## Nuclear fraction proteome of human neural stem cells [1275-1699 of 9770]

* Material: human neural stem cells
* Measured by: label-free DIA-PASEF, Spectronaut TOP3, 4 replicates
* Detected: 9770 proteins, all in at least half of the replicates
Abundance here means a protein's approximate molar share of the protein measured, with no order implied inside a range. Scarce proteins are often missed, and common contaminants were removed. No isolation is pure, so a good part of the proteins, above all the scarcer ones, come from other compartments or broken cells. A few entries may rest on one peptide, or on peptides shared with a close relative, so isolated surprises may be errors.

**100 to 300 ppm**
* ABCC4 [O15439]
* ABCE1 [P61221]
* ABHD10 [Q9NUJ1]
* ABI2 [Q9NYB9]
* ACTR1A [P61163]
* ADAM10 [O14672]
* ADNP2 [Q6IQ32]
* AFG2A [Q8NB90]
* AGPS [O00116]
* AKAP17A [Q02040]
* ANAPC1 [Q9H1A4]
* ANAPC2 [Q9UJX6]
* ARID4B [Q4LE39]
* ARPC1A [Q92747]
* ARPC2 [O15144]
* ARPC3 [O15145]
* ARPC5L [Q9BPX5]
* ARVCF [O00192]
* ATF2 [P15336]
* ATIC [P31939]
* ATP5MJ [P56378]
* ATP5PB [P24539]
* ATRX [P46100]
* AUH [Q13825]
* BAX [Q07812]
* BAZ1A [Q9NRL2]
* BLM [P54132]
* BMS1 [Q14692]
* BORCS5 [Q969J3]
* BTF3L4 [Q96K17]
* BUD13 [Q9BRD0]
* BZW1 [Q7L1Q6]
* CACNG6 [Q9BXT2]
* CCDC12 [Q8WUD4]
* CCDC134 [Q9H6E4]
* CCDC9 [Q9Y3X0]
* CCNB1 [P14635]
* CD59 [P13987]
* CD81 [P60033]
* CD99 [P14209]
* CDC16 [Q13042]
* CDKAL1 [Q5VV42]
* CDKN2AIP [Q9NXV6]
* CDYL [Q9Y232]
* CEMIP2 [Q9UHN6]
* CETN2 [P41208]
* CHCHD1 [Q96BP2]
* CHD8 [Q9HCK8]
* CHID1 [Q9BWS9]
* CHLSN [Q9BRJ6]
* CIZ1 [Q9ULV3]
* CKB [P12277]
* CLGN [O14967]
* CLU [P10909]
* CMSS1 [Q9BQ75]
* CNN2 [Q99439]
* COIL [P38432]
* COPS2 [P61201]
* CPD [O75976]
* CPVL [Q9H3G5]
* CRNKL1 [Q9BZJ0]
* CSNK1A1 [P48729]
* CSNK1E [P49674]
* CSNK2A1 [P68400]
* CTR9 [Q6PD62]
* CTSD [P07339]
* CTTN [Q14247]
* CUL1 [Q13616]
* CXCL6 [P80162]
* CXXC1 [Q9P0U4]
* CYP51A1 [Q16850]
* DAG1 [Q14118]
* DARS1 [P14868]
* DCTN2 [Q13561]
* DDRGK1 [Q96HY6]
* DDX41 [Q9UJV9]
* DDX49 [Q9Y6V7]
* DDX54 [Q8TDD1]
* DDX56 [Q9NY93]
* DENR [O43583]
* DERL1 [Q9BUN8]
* DHX30 [Q7L2E3]
* DHX8 [Q14562]
* DIRAS1 [O95057]
* DLD [P09622]
* DLG1 [Q12959]
* DLST [P36957]
* DNAJA3 [Q96EY1]
* DNAJC10 [Q8IXB1]
* DNAJC17 [Q9NVM6]
* DNAJC19 [Q96DA6]
* DNAJC7 [Q99615]
* DNM2 [P50570]
* DNTTIP2 [Q5QJE6]
* DPM3 [Q9P2X0]
* DPYSL4 [O14531]
* DSG2 [Q14126]
* DTD1 [Q8TEA8]
* DYNC1I2 [Q13409]
* EFHD1 [Q9BUP0]
* EIF2A [Q9BY44]
* EIF2B5 [Q13144]
* EIF4A2 [Q14240]
* EIF4E [P06730]
* ELOB [Q15370]
* ENAH [Q8N8S7]
* ENY2 [Q9NPA8]
* EPRS1 [P07814]
* ERG28 [Q9UKR5]
* ESRRB [O95718]
* EXOC8 [Q8IYI6]
* EXOSC1 [Q9Y3B2]
* F11R [Q9Y624]
* FADS1 [O60427]
* FARSA [Q9Y285]
* FARSB [Q9NSD9]
* FAU [P62861]
* FDXR [P22570]
* FGF13 [Q92913]
* FKBP10 [Q96AY3]
* FKBP2 [P26885]
* FLII [Q13045]
* FLNC [Q14315]
* FN1 [P02751]
* FNDC3A [Q9Y2H6]
* FOXG1 [P55316]
* FOXP1 [Q9H334]
* FOXP4 [Q8IVH2]
* FRMD4A [Q9P2Q2]
* FYTTD1 [Q96QD9]
* G6PC3 [Q9BUM1]
* GABPA [Q06546]
* GLDC [P23378]
* GLI3 [P10071]
* GLOD4 [Q9HC38]
* GLUD1 [P00367]
* GNA11 [P29992]
* GNA13 [Q14344]
* GNB4 [Q9HAV0]
* GNG12 [Q9UBI6]
* GPC3 [P51654]
* GRWD1 [Q9BQ67]
* GSK3B [P49841]
* GTF3C3 [Q9Y5Q9]
* H2BC26 [Q8N257]
* H3-3A [P84243]
* H3C1 [P68431]
* HARS1 [P12081]
* HIC2 [Q96JB3]
* HIGD1A [Q9Y241]
* HIP1 [O00291]
* HMG20A [Q9NP66]
* HMGCS1 [Q01581]
* HPF1 [Q9NWY4]
* HSDL1 [Q3SXM5]
* HSPG2 [P98160]
* HSPH1 [Q92598]
* HTATSF1 [O43719]
* IARS1 [P41252]
* IDH2 [P48735]
* ILVBL [A1L0T0]
* INCENP [Q9NQS7]
* INTS10 [Q9NVR2]
* INTS11 [Q5TA45]
* INTS12 [Q96CB8]
* INTS7 [Q9NVH2]
* IPO9 [Q96P70]
* ITGA6 [P23229]
* JUND [P17535]
* JUP [P14923]
* KARS1 [Q15046]
* KAT8 [Q9H7Z6]
* KDM2A [Q9Y2K7]
* KHDRBS2 [Q5VWX1]
* KRTCAP2 [Q8N6L1]
* LAMA1 [P25391]
* LAMB1 [P07942]
* LARP7 [Q4G0J3]
* LARS1 [Q9P2J5]
* LDB1 [Q86U70]
* LDHA [P00338]
* LHX2 [P50458]
* LMAN2L [Q9H0V9]
* LMNA [P02545]
* LRRC4B [Q9NT99]
* LRRC57 [Q8N9N7]
* LRRFIP2 [Q9Y608]
* LSAMP [Q13449]
* LSM8 [O95777]
* MAGOH [P61326]
* MAK16 [Q9BXY0]
* MARS1 [P56192]
* MAT2A [P31153]
* MBD3 [O95983]
* MBOAT7 [Q96N66]
* MCAM [P43121]
* MEPCE [Q7L2J0]
* MESD [Q14696]
* METAP2 [P50579]
* METTL14 [Q9HCE5]
* MGA [Q8IWI9]
* MPHOSPH10 [O00566]
* MPHOSPH8 [Q99549]
* MRC2 [Q9UBG0]
* MRPL12 [P52815]
* MSL1 [Q68DK7]
* MSL2 [Q9HCI7]
* MSMO1 [Q15800]
* MTHFD1 [P11586]
* MYLK [Q15746]
* MYO1C [O00159]
* MYO6 [Q9UM54]
* NAA50 [Q9GZZ1]
* NACC1 [Q96RE7]
* NAT14 [Q8WUY8]
* NAV1 [Q8NEY1]
* NCBP3 [Q53F19]
* NCLN [Q969V3]
* NCSTN [Q92542]
* NDUFA10 [O95299]
* NDUFA4 [O00483]
* NDUFA9 [Q16795]
* NDUFV1 [P49821]
* NELFB [Q8WX92]
* NEO1 [Q92859]
* NFYC [Q13952]
* NGDN [Q8NEJ9]
* NHEJ1 [Q9H9Q4]
* NID1 [P14543]
* NIN [Q8N4C6]
* NLE1 [Q9NVX2]
* NOL4L [Q96MY1]
* NOP9 [Q86U38]
* NPEPPS [P55786]
* NRAS [P01111]
* NRF1 [Q16656]
* NSDHL [Q15738]
* NSMCE4A [Q9NXX6]
* NUDC [Q9Y266]
* NUP153 [P49790]
* NUP37 [Q8NFH4]
* NUP85 [Q9BW27]
* NVL [O15381]
* NXT1 [Q9UKK6]
* OGDH [Q02218]
* ORC2 [Q13416]
* ORC4 [O43929]
* ORC5 [O43913]
* OTX2 [P32243]
* PABPC4 [Q13310]
* PAK4 [O96013]
* PALLD [Q8WX93]
* PALM [O75781]
* PALM2AKAP2 [Q9Y2D5]
* PARD3 [Q8TEW0]
* PAXBP1 [Q9Y5B6]
* PBX1 [P40424]
* PBX2 [P40425]
* PCBP3 [P57721]
* PCCB [P05166]
* PCNP [Q8WW12]
* PCYOX1 [Q9UHG3]
* PDCD4 [Q53EL6]
* PDCD6IP [Q8WUM4]
* PFN2 [P35080]
* PHC2 [Q8IXK0]
* PHF10 [Q8WUB8]
* PIGS [Q96S52]
* PIGT [Q969N2]
* PLEKHA5 [Q9HAU0]
* PLXNB2 [O15031]
* PNO1 [Q9NRX1]
* POLR1G [O15446]
* POLR2F [P61218]
* POLR2G [P62487]
* PON2 [Q15165]
* PPIE [Q9UNP9]
* PPM1G [O15355]
* PPP1R18 [Q6NYC8]
* PPP1R8 [Q12972]
* PPP1R9B [Q96SB3]
* PRORP [O15091]
* PSMA1 [P25786]
* PSMA2 [P25787]
* PSMA3 [P25788]
* PSMA4 [P25789]
* PSMB5 [P28074]
* PSMC3IP [Q9P2W1]
* PSMC6 [P62333]
* PSMD1 [Q99460]
* PSMD3 [O43242]
* PTGIS [Q16647]
* PTPN1 [P18031]
* PTPRZ1 [P23471]
* PWP2 [Q15269]
* QSER1 [Q2KHR3]
* RAB14 [P61106]
* RAB1A [P62820]
* RAB5A [P20339]
* RAB8B [Q92930]
* RACGAP1 [Q9H0H5]
* RAD18 [Q9NS91]
* RAD51AP1 [Q96B01]
* RANBP6 [O60518]
* RAP2B [P61225]
* RARS1 [P54136]
* RBBP5 [Q15291]
* RBM12 [Q9NTZ6]
* RBM26 [Q5T8P6]
* RBM27 [Q9P2N5]
* RBM3 [P98179]
* RBM42 [Q9BTD8]
* RBX1 [P62877]
* RCOR3 [Q9P2K3]
* RDH11 [Q8TC12]
* RECQL5 [O94762]
* RFX1 [P22670]
* RFX3 [P48380]
* RHOA [P61586]
* RPF2 [Q9H7B2]
* RPL27A [P46776]
* RPL37A [P61513]
* RPRD2 [Q5VT52]
* RPS15 [P62841]
* RPS28 [P62857]
* RPS6KB1 [P23443]
* RRP1 [P56182]
* RRP12 [Q5JTH9]
* RSU1 [Q15404]
* RTN3 [O95197]
* RUSC1 [Q9BVN2]
* SART3 [Q15020]
* SDAD1 [Q9NVU7]
* SDC2 [P34741]
* SDE2 [Q6IQ49]
* SDHA [P31040]
* SDK2 [Q58EX2]
* SEC22B [O75396]
* SEC63 [Q9UGP8]
* SENP3 [Q9H4L4]
* SIMC1 [Q8NDZ2]
* SLAIN2 [Q9P270]
* SLC25A11 [Q02978]
* SLC25A4 [P12235]
* SLC30A1 [Q9Y6M5]
* SLC39A10 [Q9ULF5]
* SLC5A6 [Q9Y289]
* SLIRP [Q9GZT3]
* SMC2 [O95347]
* SNIP1 [Q8TAD8]
* SNRPB2 [P08579]
* SORT1 [Q99523]
* SPTLC1 [O15269]
* SRC [P12931]
* SRP68 [Q9UHB9]
* SRPK1 [Q96SB4]
* SRPK2 [P78362]
* STAG2 [Q8N3U4]
* STMN1 [P16949]
* SUGP1 [Q8IWZ8]
* SUPV3L1 [Q8IYB8]
* SVIL [O95425]
* SYMPK [Q92797]
* SYPL1 [Q16563]
* TBCB [Q99426]
* TBL2 [Q9Y4P3]
* TERF2 [Q15554]
* TERF2IP [Q9NYB0]
* THAP12 [O43422]
* TJP2 [Q9UDY2]
* TM9SF2 [Q99805]
* TMCO1 [Q9UM00]
* TMED9 [Q9BVK6]
* TMEM43 [Q9BTV4]
* TMX3 [Q96JJ7]
* TOMM34 [Q15785]
* TOR1AIP1 [Q5JTV8]
* TPP1 [O14773]
* TPT1 [P13693]
* TRIQK [Q629K1]
* TSPAN33 [Q86UF1]
* TTYH3 [Q9C0H2]
* TUBB2A [Q13885]
* TXN [P10599]
* TXNDC5 [Q8NBS9]
* TXNL1 [O43396]
* UBAP2L [Q14157]
* UBE2I [P63279]
* UBE2M [P61081]
* UBQLN4 [Q9NRR5]
* UCHL1 [P09936]
* UFL1 [O94874]
* UGDH [O60701]
* UQCRC2 [P22695]
* USP10 [Q14694]
* UTP14A [Q9BVJ6]
* UTP25 [Q68CQ4]
* UTP6 [Q9NYH9]
* VANGL2 [Q9ULK5]
* VEZF1 [Q14119]
* WDR12 [Q9GZL7]
* WDR33 [Q9C0J8]
* WDR46 [O15213]
* WDR6 [Q9NNW5]
* WDR70 [Q9NW82]
* WDR75 [Q8IWA0]
* XPO1 [O14980]
* XXYLT1 [Q8NBI6]
* YEATS4 [O95619]
* YTHDC1 [Q96MU7]
* ZBTB10 [Q96DT7]
* ZBTB16 [Q05516]
* ZBTB39 [O15060]
* ZC3H13 [Q5T200]
* ZC3H18 [Q86VM9]
* ZC3HC1 [Q86WB0]
* ZKSCAN1 [P17029]
* ZMPSTE24 [O75844]
* ZMYM2 [Q9UBW7]
* ZNF185 [O15231]
* ZNF281 [Q9Y2X9]
* ZNF609 [O15014]
* ZNF618 [Q5T7W0]
* ZNF687 [Q8N1G0]
* ZNF706 [Q9Y5V0]